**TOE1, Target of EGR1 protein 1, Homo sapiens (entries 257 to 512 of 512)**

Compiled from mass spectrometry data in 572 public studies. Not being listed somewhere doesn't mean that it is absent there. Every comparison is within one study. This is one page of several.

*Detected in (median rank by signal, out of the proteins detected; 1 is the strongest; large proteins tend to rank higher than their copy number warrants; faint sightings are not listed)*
* gastric cancer cell lines | rank 3900 of 7500 (1 study)
* PL-21 cells | rank 3400 of 5700 (1 study)
* colon organoids | rank 3900 of 7500 (1 study)
* EBC-1 cells | rank 3800 of 7100 (1 study)
* tumor pericytes | rank 3400 of 5600 (1 study)
* U-87 MG cells | rank 4000 of 7900 (2 studies)
* SKM-1 cells | rank 3500 of 6000 (1 study)
* NCI-H1975 cells | rank 4000 of 7900 (1 study)
* WM239A cells | rank 3800 of 7200 (1 study)
* SNU-387 cells | rank 3600 of 6300 (2 studies, 2800 to 4500)
* NB4 cells | rank 3500 of 6000 (1 study)
* THP-1 macrophages | rank 3400 of 5500 (5 studies, 2400 to 3600)
* HaCaT cells (Homo sapiens with Human alphaherpesvirus 1) | rank 3500 of 5800 (1 study)
* K029A cells | rank 3700 of 6600 (1 study)
* A549 cells (Homo sapiens with Simian adenovirus Y25 with Severe acute respiratory syndrome coronavirus 2) | rank 3700 of 6400 (1 study)
* placenta barrier model | rank 3900 of 7000 (1 study)
* SEM cells | rank 4200 of 8100 (1 study)
* A549-ACE2 cells (Homo sapiens with Severe acute respiratory syndrome coronavirus 2) | rank 3300 of 5000 (2 studies, 3200 to 3300)
* liver sinusoidal endothelial cells | rank 3800 of 6800 (1 study)
* Calu-3 cells | rank 4000 of 7400 (2 studies, 3000 to 5000)
* SK-N-BE(2)-C cells | rank 3200 of 4700 (1 study)
* A549 cells | rank 4000 of 7500 (13 studies, middle half 3500 to 4400)
* EOL-1 cells | rank 3600 of 5900 (1 study)
* A-498 cells | rank 4000 of 7400 (1 study)
* EA.hy926 cells | rank 4200 of 7900 (2 studies)
* Merkel cell carcinoma xenograft tumor (Homo sapiens with Mus musculus) | rank 4900 of 11000 (1 study)
* A549-ACE2 cells (Homo sapiens with Severe acute respiratory syndrome-related coronavirus) | rank 3300 of 4800 (1 study)
* HPAF-II cells | rank 3300 of 4900 (1 study)
* T47D cells | rank 3600 of 5700 (2 studies, 3100 to 4100)
* RS4;11 cells | rank 3600 of 5800 (1 study)
* osteoblasts | rank 4000 of 7100 (1 study)
* VCaP cells | rank 3800 of 6300 (2 studies, 3000 to 4600)
* ML-2 cells | rank 3600 of 5800 (1 study)
* skin tumor | rank 3900 of 6500 (1 study)
* SH-SY5Y cells | rank 4300 of 8000 (10 studies, middle half 3400 to 4700)
* pelvis bone marrow | rank 3600 of 5500 (1 study)
* SNU-C5 cells | rank 4300 of 8000 (1 study)
* cerebral organoids | rank 4100 of 7200 (2 studies, 3000 to 5200)
* SNU-C5 cells (Homo sapiens with Escherichia coli) | rank 4600 of 9100 (1 study)
* SK-N-BE(2) cells (Homo sapiens with Human alphaherpesvirus 3) | rank 3600 of 5600 (1 study)
* MM6 cells | rank 3800 of 5900 (1 study)
* fibroblasts (Homo sapiens with Murine respirovirus) | rank 4200 of 7300 (1 study)
* medulloblastoma | rank 4300 of 7700 (2 studies, 3700 to 4900)
* colorectal cancer organoids | rank 3900 of 6200 (1 study)
* HPNE cells | rank 3500 of 4900 (1 study)
* telencephalic organoids | rank 3800 of 5900 (1 study)
* mesenchymal stem cells | rank 4100 of 6900 (2 studies, 3900 to 4300)
* SNU-423 cells | rank 4000 of 6600 (1 study)
* H1299 cells | rank 4200 of 7300 (3 studies, 2500 to 4300)
* D283 Med cells | rank 4800 of 9600 (1 study)
* Mono-Mac-6 cells | rank 3800 of 6000 (1 study)
* pancreatic neuroendocrine neoplasm | rank 4200 of 7000 (1 study)
* choroid plexus organoids | rank 4000 of 6300 (1 study)
* BT-474 cells | rank 4400 of 7700 (2 studies, 3500 to 5300)
* cancer-associated fibroblasts | rank 4000 of 6400 (1 study)
* kidney endothelial cells | rank 4600 of 8500 (1 study)
* A549-ACE2 cells | rank 3700 of 5400 (2 studies, 3500 to 4000)
* AMO-1 cells | rank 3700 of 5300 (1 study)
* lung endothelial cells | rank 4700 of 8500 (1 study)
* dermal fibroblasts | rank 4000 of 6100 (2 studies, 3800 to 4100)
* iPSC-derived microglia | rank 4200 of 6700 (2 studies, 4000 to 4300)
* renal proximal tubular epithelial cells (Homo sapiens with BK polyomavirus) | rank 4400 of 7500 (1 study)
* renal proximal tubular epithelial cells | rank 4400 of 7500 (1 study)
* colorectal tumor | rank 4600 of 8000 (2 studies, 3000 to 6200)
* MCF-7 cells | rank 4500 of 7800 (5 studies, 4100 to 5100)
* germinal vesicle oocytes | rank 4000 of 6000 (1 study)
* MFM223 and MDA-MB-231 cells | rank 4300 of 6900 (1 study)
* SKOV3-IP1 cells | rank 4100 of 6300 (1 study)
* articular chondrocytes | rank 4400 of 7200 (1 study)
* iPSC-derived neuronal cells | rank 4600 of 7600 (1 study)
* BT-549 cells | rank 4600 of 7500 (1 study)
* A549-hACE2 cells (Homo sapiens with Severe acute respiratory syndrome coronavirus 2) | rank 4300 of 6700 (1 study)
* bone marrow plasma cells | rank 4100 of 5900 (1 study)
* iPSC-derived neural cells | rank 4800 of 8300 (1 study)
* DKFZ-BT66 cells | rank 4000 of 5700 (1 study)
* N/TERT-1 keratinocytes | rank 4400 of 6900 (1 study)
* A549-hACE2 cells | rank 4400 of 6700 (1 study)
* liver endothelial cells | rank 4900 of 8400 (1 study)
* pericytes (Homo sapiens with Human immunodeficiency virus 1 with Severe acute respiratory syndrome coronavirus 2) | rank 4300 of 6500 (1 study)
* iPSC-derived macrophages | rank 5100 of 9100 (1 study)
* LNCaP AI cells | rank 4400 of 6700 (1 study)
* cardiac endothelial cells | rank 4900 of 8400 (1 study)
* endothelial colony forming cells | rank 4900 of 8300 (1 study)
* cultured adipocytes | rank 4200 of 6000 (1 study)
* pericytes | rank 4400 of 6500 (1 study)
* 2-cell embryo | rank 4200 of 6100 (1 study)
* RCC4 cells | rank 4400 of 6300 (1 study)
* GSC456 glioblastoma stem cells | rank 4600 of 7000 (1 study)
* pericytes (Homo sapiens with Severe acute respiratory syndrome coronavirus 2) | rank 4400 of 6500 (1 study)
* lentoid bodies | rank 5200 of 8700 (1 study)
* SW1990 cells | rank 4700 of 7000 (1 study)
* BE(2)-C cells | rank 4900 of 7400 (1 study)
* induced neurons | rank 5300 of 8700 (2 studies, 4400 to 6200)
* Mast97 cells | rank 5300 of 8700 (1 study)
* retinal pigment epithelium | rank 4800 of 7100 (1 study)
* ARPE-19 cells | rank 5200 of 8300 (1 study)
* ovarian tumor | rank 5600 of 8900 (1 study)
* KCNR cells | rank 5500 of 8700 (1 study)
* IMR-90 cells | rank 5100 of 7500 (1 study)
* blood outgrowth endothelial cells | rank 5400 of 8300 (1 study)
* BT-20 cells | rank 5400 of 8100 (1 study)
* MAST109 cells | rank 5700 of 8700 (1 study)
* head and neck squamous cell carcinoma tumor | rank 6000 of 9200 (1 study)

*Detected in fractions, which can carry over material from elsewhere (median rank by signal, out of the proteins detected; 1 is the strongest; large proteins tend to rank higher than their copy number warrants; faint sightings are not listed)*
* HEK293 cells, chromatin | rank 680 of 4500 (1 study)
* U2OS cells, nucleus | rank 880 of 3100 (1 study)
* RPE1 cells, chromatin | rank 1100 of 4600 (1 study)
* HEK293F cells, nucleus | rank 1200 of 5100 (1 study)

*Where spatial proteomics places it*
* nucleus | U2OS cells, NCI-H1568 cells, NCI-H1975 cells, NCI-H2009 cells, NCI-H727 cells, Flp-In 293 cells, SGBS preadipocytes, THP-1 cells
* high-density nucleosol, including ribosome | HCC827 cells, MCF7 cells, NCI-H322 cells

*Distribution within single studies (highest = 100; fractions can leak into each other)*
* SK-BR-3 cells 100, HCC1187 cells 79, BT-549 cells 76, HCC70 cells 75, down to MCF7 cells 41
* embryoid bodies 100, induced pluripotent stem cells 82, foreskin fibroblasts 56
* HEL92.1.7 cells 100, THP-1 cells 87, OCI-AML2 cells 67, SET-2 cells 64, down to Mono-Mac-6 cells 25
* A375 cells 100, RPMI-7951 cells 85, G-361 cells 72, SK-MEL-3 cells 70, down to SK-MEL-1 cells 48
* KYSE-270 cells 100, SU.86.86 cells 63, COR-L24 cells 60, TT cells 27
* induced pluripotent stem cells 100, HUVEC 32, iPSC-derived endothelial cells 31
* HuH-6 cells 100, HLF cells 33, HuH-1 cells 28, PH5CH hepatocytes 27, down to PLC/PRF/5 cells 9
* LPS141 cells 100, SK-MEL-147 cells 96, Jurkat cells 68, K562 cells 68, down to MCF7 cells 16
* HPAC cells 100, Panc 10.05 cells 97, AsPC-1 cells 80, PANC-1 cells 80, down to SW1990 cells 19
* Huh-6 cells 100, PH5CH-LTm cells 47, PH5CM-LTb1 cells 41, HLF cells 33, down to PLC/PRF/5 cells 9
* K562 cells 100, MOLM-16 cells 68, NOMO-1 cells 47
* fractions of HEK293T cells: microsomes 100, whole 93, REEP5-positive ER membrane vesicles 53

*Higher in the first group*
* primary human brain astrocytes cultured from healthy cortical tissue; HIV-1 and SARS-CoV-2 co-infection vs mock: 1.3× (n=3)
* primary B cells isolated from human peripheral blood and cultured; EBV infection (2 days) vs uninfected: 1.5× (n=3)
* primary B cells isolated from human peripheral blood and cultured; EBV infection (4 days) vs uninfected: 1.7× (n=3)
* primary B cells isolated from human peripheral blood and cultured; EBV infection (7 days) vs uninfected: 1.4× (n=3)
* surgically resected breast tissue from patients with triple-negative breast cancer; triple-negative breast tumor vs matched adjacent non-tumor tissue: 2× (n=9)
* laser-microdissected epithelial cells from human fallopian tube lesions and high-grade serous carcinoma; invasive carcinoma vs FOXJ1-negative epithelium: 1.8× (n=6)
* crude chromatin fraction of human HEK293 cells; heat shock vs control: 1.5× (n=3)
* mitoplasts from human HEK293 cells; ATPAF1, ATPAF2 and FMC1 triple knockout vs wild type: 1.6× (n=2)
* induced hepatocytes differentiated from human iPSCs in culture vs human induced pluripotent stem cells; induced hepatocytes vs iPSCs, both control: 1.6× (n=5)
* human induced pluripotent stem cells 201B7 vs human dermal fibroblasts HDF1388 in culture; iPSC 201B7 vs parental dermal fibroblasts: 4× (n=3)
* human iPSC-derived (KOLF2.1J) neurons differentiated for 21 days; HSV-1 (MOI 1, 5 days) vs mock infection: 1.7× (n=3)
* human Ff-I01 iPSCs differentiated into hepatocyte-like cells in 2D culture; day 7 of differentiation vs day 0 iPSCs: 1.6× (n=3)
* human K029A melanoma cells; chronic BRAF-inhibitor resistant vs parental, both DMSO-treated: 1.3× (n=3)
* early-stage non-small cell lung cancer tumours; large cell neuroendocrine carcinoma vs adenocarcinoma: 1.3× (n=10)
* human ReNcell neural stem cells differentiated into neurons; day 18 vs day 0 of neuronal induction, 3D culture: 3.4× (n=2)
* human induced pluripotent stem cell-derived retinal pigment epithelium monolayers; 12 h after enzymatic dissociation vs undissociated monolayer: 1.6× (n=3)
* human induced pluripotent stem cell-derived retinal pigment epithelium monolayers; 48 h after enzymatic dissociation vs undissociated monolayer: 2× (n=3)
* chromatin fraction of human U2OS cells; H2O2 (20 min) vs untreated: 2.3× (n=4)
* chromatin fraction of human U2OS cells; H2O2 (60 min) vs untreated: 3.2× (n=4)

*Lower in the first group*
* human 1BR3-hTERT immortalized fibroblasts; 6 Gy irradiation (48 h) vs untreated, in PBRM1 knockout cells: 1.6× (n=2)
* human A375 melanoma cells; gemcitabine plus JNK-IN-8 vs gemcitabine alone: 1.6× (n=3)
* human ASC/TERT1 adipose-derived mesenchymal stem cells carrying a control shRNA vector; osteogenic induction for 14 days vs growth medium (day 0), control shRNA cells: 2.2× (n=3)
* primary human brain microvascular endothelial cells expanded in culture; 100 µM paraquat (24 h) vs untreated: 2× (n=3)
* human BT474 breast cancer cells; 20 µM E2 vs untreated: 1.6× (n=4)
* human cerebral organoids derived from stem cells; day 43 vs day 0 of differentiation: 1.8× (n=4)
* human cerebral organoids derived from stem cells; day 70 vs day 0 of differentiation: 2.8× (n=4)
* human cerebral organoids derived from stem cells; day 120 vs day 0 of differentiation: 2.5× (n=4)
* 10-week cortical organoids differentiated from human induced pluripotent stem cells vs human induced pluripotent stem cells (UCLiOO017-A-1 line); cortical organoids (IDMA medium) vs undifferentiated iPSCs: quantified only in iPSC (n=3)
* human neural stem cells differentiated in culture for 14 days vs human neural stem cells in culture; 14 days of differentiation (PBS) vs undifferentiated: 1.6× (n=3)
* human DU145 prostate cancer cells; menadione vs untreated: 1.6× (n=4)
* patient-derived GNS166 glioma stem cells cultured as adherent neural stem cell cultures; 5 µM FRB44 vs untreated: 2.3× (n=4)
* patient-derived GNS166 glioma stem cells cultured as adherent neural stem cell cultures; 5 µM FRB56 vs untreated: 2.1× (n=4)
* human HCC827 lung adenocarcinoma cells; gefitinib-resistant HCC827/GR vs parental HCC827: 2.3× (n=3)
* human HEK293T cells; cysteine-free medium vs complete medium (24 h): 2× (n=4)
* human HL-60 clone 15 cells; sodium butyrate (0.5 mM, 5 days) vs undifferentiated: 1.7× (n=4)
* human HT-1080 cells; PSTK knockout vs wild type: 1.5× (n=5)
* human HT-1080 cells; PSTK knockout vs wild type, both treated with BSO: 1.5× (n=5)
* human HT29 colorectal cancer cells; PHD2 and GSTP1 double knockout vs control: 1.7× (n=3)
* NP-40-insoluble fraction of human IMR90 lung fibroblasts; replicative senescent vs proliferative: 1.5× (n=4)
* NP-40-insoluble fraction of human IMR90 lung fibroblasts; replicative senescent vs proliferative, both ATP-supplemented: 1.8× (n=4)
* NP-40-soluble fraction of human IMR90 lung fibroblasts; replicative senescent vs proliferative: 1.7× (n=4)
* NP-40-soluble fraction of human IMR90 lung fibroblasts; replicative senescent vs proliferative, both ATP-supplemented: 1.7× (n=4)
* total lysate of human IMR90 lung fibroblasts; replicative senescent vs proliferative: 1.6× (n=4)
* proliferative early-passage human IMR90 lung fibroblasts; Inflachromene (5 days) vs untreated: 5× (n=3)
* proliferative early-passage human IMR90 lung fibroblasts; DMAG-17 (3 days) vs untreated: 2.2× (n=3)
* proliferative early-passage human IMR90 lung fibroblasts; serum starvation (0.01% FBS, 1 day) vs complete medium: 1.9× (n=3)
* human hiPSC-derived Ngn2-induced neurons vs human hiPSCs; Ngn2-induced neurons (18 days) vs hiPSCs: 6.9× (n=2)
* H9 human embryonic stem cells differentiating into induced neurons by NGN2 induction; day 8 vs day 0 of neuronal differentiation: 1.4× (n=2)
* H9 human embryonic stem cells differentiating into induced neurons by NGN2 induction; day 10 vs day 0 of neuronal differentiation: 1.5× (n=2)
* H9 human embryonic stem cells differentiating into induced neurons by NGN2 induction; day 12 vs day 0 of neuronal differentiation: 1.7× (n=2)
* human iPSC-derived NGN2-induced glial-free excitatory neurons (igNeurons) differentiated from iPSCs; 9 days of differentiation vs undifferentiated iPSCs: 5.1× (n=3)
* human iPSC-derived NGN2-induced glial-free excitatory neurons (igNeurons) differentiated from iPSCs; day 40 neurons vs undifferentiated iPSCs: 7.1× (n=3)
* human iPSC-derived cells carrying doxycycline-inducible NGN2, cultured feeder-free; day 7 of neuronal induction vs undifferentiated iPSCs: 2.6× (n=3)
* human iPSC-derived cells carrying doxycycline-inducible NGN2, cultured feeder-free; day 14 of neuronal induction vs undifferentiated iPSCs: 2.2× (n=3)
* human iPSC-derived cardiomyocytes; day 60 vs day 5 of maturation, wild type: 7.4× (n=3)
* human iPSC-derived cardiomyocytes; day 60 vs day 5 of maturation, cTnC D65A mutant: 8.2× (n=3)
* human iPSC-derived endothelial cells vs human induced pluripotent stem cells; iPSC-derived endothelial cells (day 21) vs undifferentiated iPSCs: 2.8× (n=3)
* human induced pluripotent stem cells differentiated into keratinocytes in culture; day 17 of differentiation vs day 0: 2× (n=5)
* human KOLF2.1J iPSCs differentiated into neurons in culture; day 7 of neuronal differentiation vs undifferentiated iPSCs: 1.7× (n=5)
* human KOLF2.1J iPSCs differentiated into neurons in culture; day 10 of neuronal differentiation vs undifferentiated iPSCs: 3.9× (n=5)
* human KOLF2.1J iPSCs differentiated into neurons in culture; day 14 of neuronal differentiation vs undifferentiated iPSCs: 4.4× (n=5)
* human KOLF2.1J iPSCs differentiated into neurons in culture; day 21 of neuronal differentiation vs undifferentiated iPSCs: 4.1× (n=5)
* human KOLF2.1J iPSCs differentiated into neurons in culture; day 28 of neuronal differentiation vs undifferentiated iPSCs: 4.3× (n=5)
* human Ff-I01 iPSCs differentiated into hepatocyte-like cells in 2D culture; day 17 of differentiation vs day 0 iPSCs: 1.7× (n=2)
* human Ff-I01 iPSCs differentiated into hepatocyte-like cells in 2D culture; day 21 of differentiation vs day 0 iPSCs: 2.5× (n=3)
* lysosomes isolated by Lyso-IP from human K562 CRISPRi cells (total lysosomal extract); ATP6V1E1 knockdown vs non-targeting control: 1.3× (n=3)
* immortalized human KM155C25 skeletal muscle satellite cells; differentiation day 2 (48 h) vs proliferating myoblasts (day -1): 1.4× (n=3)
* immortalized human KM155C25 skeletal muscle satellite cells; differentiation day 3 (72 h) vs proliferating myoblasts (day -1): 1.6× (n=3)
* immortalized human KM155C25 skeletal muscle satellite cells; differentiation day 4 (96 h) vs proliferating myoblasts (day -1): 1.6× (n=3)
* human LNCaP cells grown in charcoal-stripped serum medium; 10 nM R1881 vs ethanol vehicle: 1.6× (n=3)
* human LUHMES cells differentiated towards neurons in culture; day 15 of differentiation vs day 0, wild type: 2.8× (n=3)
* human MCF10A cells; TGF-β1 (10 days) vs untreated: 1.4× (n=2)
* human MDA-MB-231 breast cancer cells; palbociclib (7 days) vs DMSO, in serum-containing medium: 2× (n=2)
* human MDA-MB-231 breast cancer cells; palbociclib (7 days) vs DMSO, serum-free medium for the last 24 h: 1.8× (n=3)
* human MDA-MB-231 triple-negative breast cancer cells; radioresistant vs parental (radiosensitive): 1.7× (n=3)
* human mesenchymal stem cells during induced adipogenic differentiation; day 2 vs day 0 of adipogenic induction, no inhibitor: 2.1× (n=3)
* human MHH-ES-1 Ewing sarcoma cells with doxycycline-inducible EWSR1-FLI1 shRNA; doxycycline-induced EWSR1-FLI1 knockdown vs untreated: 2.5× (n=3)
* human MO3.13 oligodendroglial cell line; PMA (96 h) vs untreated: 1.5× (n=3)
* human MO3.13 oligodendroglial cell line; PMA vs untreated: 1.6× (n=3)
* human MOLM-14 acute myeloid leukemia cells; crenolanib plus HPI-1 combination vs DMSO control: 1.3× (n=3)
* human PANC-1 pancreatic cancer cells; RMC-7977 (168 h) vs DMSO: 1.7× (n=3)
* human PaTu-8902 pancreatic cancer cells; 5 uM brequinar (7 days) vs DMSO: 1.6× (n=3)
* human RD-ES Ewing sarcoma cells with doxycycline-inducible EWSR1-FLI1 shRNA; doxycycline-induced EWSR1-FLI1 knockdown vs untreated: 1.7× (n=3)
* human ReNcell neural stem cells differentiated into neurons; day 3 vs day 0 of neuronal induction, 2D culture: 1.9× (n=2)
* human ReNcell neural stem cells differentiated into neurons; day 8 vs day 0 of neuronal induction, 2D culture: 3.2× (n=2)
* human ReNcell neural stem cells differentiated into neurons; day 18 vs day 0 of neuronal induction, 2D culture: 3× (n=2)
* human RPE1 cells arrested in G1 with palbociclib; palbociclib 6 days vs 2 days: 2× (n=3)
* human SH-SY5Y neuroblastoma cells; differentiated vs undifferentiated, wild type: 1.8× (n=3)
* human SH-SY5Y neuroblastoma cells; FT671 vs DMSO, undifferentiated: 2.3× (n=3)
* human SH-SY5Y neuroblastoma cells; differentiation for 10 days vs undifferentiated, wild type: 2.8× (n=3)
* human SKBR3 cells; 10-fold excess cysteine vs complete medium (24 h): 1.6× (n=3)
* human SK-ES-1 Ewing sarcoma cells with doxycycline-inducible EWSR1-FLI1 shRNA; doxycycline-induced EWSR1-FLI1 knockdown vs untreated: 1.5× (n=3)
* human SUM159 breast cancer cells; MZ1-resistant vs parental: 1.5× (n=4)
* PMA-differentiated human THP-1 macrophages vs human THP-1 cells; PMA-differentiated M0 macrophages vs undifferentiated THP-1 monocytes: 1.7× (n=3)

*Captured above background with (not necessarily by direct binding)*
* RNA pull-downs from nuclear extract of human cultured cells; modified AMANZI A RNA pull-down vs sense control RNA pull-down: 3.9× (n=3)
* RNA pull-downs from nuclear extract of human cultured cells; unmodified AMANZI A RNA pull-down vs sense control RNA pull-down: 3.5× (n=3)
* RNA pull-downs from nuclear extract of human cultured cells; AMANZI G RNA pull-down vs sense control RNA pull-down: 2.9× (n=3)
* streptavidin pull-downs from human HEK293 cells; EHMT2-BirA*Flag pull-down vs BirA*Flag alone: 4.9× (n=3)
* pull-downs from the nuclear fraction of DSP-crosslinked human HEK293-F cells; anti-CCT3 IP vs mock IgG IP, nuclear fraction: quantified only in nucleus CCT3 (n=4)
* human HEK293T cells, nucleus proximity-labeling samples; BmTyr with Cu labeling vs untransfected: quantified only in BmTyr Cu (n=3)
* anti-GFP co-IPs from human HEK293T cells expressing eGFP-tagged proteins; wild-type eGFP-FUS co-IP vs FLAG-eGFP control co-IP: quantified only in WT FUS (n=3)
* anti-GFP co-IPs from human HEK293T cells expressing eGFP-tagged proteins; P525L eGFP-FUS co-IP vs FLAG-eGFP control co-IP: quantified only in P525L FUS (n=3)
* Strep-Tactin pull-downs from human HEK293T cell lysate; H1.2 pull-down vs empty beads: quantified only in H1.2 (n=3)
* Strep-tag pull-downs from human HEK293T cell lysate with recombinant H1.2 bait vs Strep-tag pull-downs from human HEK293T cell lysate with no bait protein; H1.2 pull-down vs beads only: quantified only in H1.2 wild-type (n=3)
* streptavidin pull-downs of biotinylated proteins from human HEK293T cells expressing BirA fusions; BirA-SMN vs BirA alone: 8.6× (n=3)
* anti-FLAG pull-downs from human HEK293T cells transfected with N-terminal Strep-Flag-tagged constructs; CEP70 CC1-2 fragment pull-down vs RAF1 control pull-down: quantified only in CEP70 CC1-2 (n=6)
* anti-GFP pull-downs from human MDA-MB-231 cells expressing SRSF7-GFP vs anti-GFP pull-downs from human MDA-MB-231 cells expressing GFP; SRSF7-GFP pull-down vs GFP alone, both with DMSO-free untreated cells: 5.5× (n=4)
* anti-EVI1 immunoprecipitates from nuclear lysates of human MUTZ3 cells vs IgG control immunoprecipitates from nuclear lysates of human MUTZ3 cells; EVI1 IP vs IgG IP, in 4x PLASS control cells: quantified only in EVI1 IP PLASS (n=3)
* nucleic acid affinity pull-downs from lysates of human THP-1 cells; 5' cap0 dsRNA vs 5' hydroxyl dsRNA: 15× (n=4)
* pull-downs from nuclear and chromatin lysates of human THP-1 cells; CDK11 pull-down vs rabbit IgG, DMSO-treated cells: quantified only in CDK11 DMSO (n=3)
* pull-downs from nuclear and chromatin lysates of human THP-1 cells; CDK11 pull-down vs rabbit IgG, OTS964-treated cells: quantified only in CDK11 OTS964 (n=3)

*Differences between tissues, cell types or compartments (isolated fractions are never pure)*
* Homo sapiens CD4+ T cells; nucleus vs cytosol, resting cells: 2.4× higher (n=3)
* Homo sapiens cultured cells; nucleus vs cytoplasm in mock-infected cells: 21× higher (n=4)
* Homo sapiens; fibroblasts vs iPSCs: 1.4× lower (n=3)
* Homo sapiens; foreskin fibroblasts vs H9 embryonic stem cells: 1.5× lower (n=3)
* Homo sapiens; foreskin fibroblasts vs HS980 embryonic stem cells: 1.6× lower (n=3)
* Homo sapiens foreskin fibroblasts; nuclear vs cytoplasmic fraction, mock-infected: 2.8× higher (n=3)
* Homo sapiens HEK293F cells; nuclear fraction vs cytoplasmic fraction: 6.3× higher (n=4)
* human HEK293T cells expressing cleavable epitope-tagged SEC61b; microsomes vs cell lysate: 1.4× higher (n=3)
* Homo sapiens; hepatic stellate cells vs hepatocytes: 22× lower (n=3)
* Homo sapiens; HT-29 cells vs iPSCs: 1.3× higher (n=3)
* Homo sapiens; HUVECs vs iPSCs: 3× lower (n=3)
* Homo sapiens iPSC-derived cortical neurons; neurites vs somata, wild-type ZNF804A: 1.9× lower (n=5)
* Homo sapiens; KURAMOCHI vs CAOV3 cells: 2.4× lower (n=6)
* Homo sapiens; liver sinusoidal endothelial cells vs hepatocytes: 6.5× lower (n=3)
* human neural stem cells; nucleus vs cytosol: 1.7× higher (n=4)
* Homo sapiens; hSYN1::dTomato+ neurons vs SOX2::EGFP+ progenitors at day 40: 1.5× lower (n=3)
* Homo sapiens; hSYN1::dTomato+ neurons vs SOX2::EGFP+ progenitors at day 60: 1.5× lower (n=3)
* Homo sapiens; skull vs pelvis: 2.1× lower (n=15)

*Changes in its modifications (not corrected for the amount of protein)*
* S11 phosphorylation (Q96GM8): human retinal pigment epithelial cells; USP7 inhibitor (4 h) vs untreated: 1.4× lower (n=2)
* S11 phosphorylation (Q96GM8): human retinal pigment epithelial cells; okadaic acid vs untreated: 1.4× lower (n=3)
* S358 phosphorylation (Q96GM8): human RPE-1 retinal pigment epithelial cells; DYRK1A(WT)-SFB overexpression vs parental: 1.5× lower (n=4)
* S428 phosphorylation (Q96GM8): human Jurkat T cells; activation for 6 h vs unstimulated: 1.9× higher (n=3)
* S428 phosphorylation (Q96GM8): human RPE1 epithelial cells; DYRK1B-SFB overexpression (doxycycline, 36 h) vs DYRK1B control line: 2× higher (n=2)
* S5 phosphorylation (Q96GM8): human retinal pigment epithelial cells; okadaic acid vs untreated: 1.4× lower (n=3)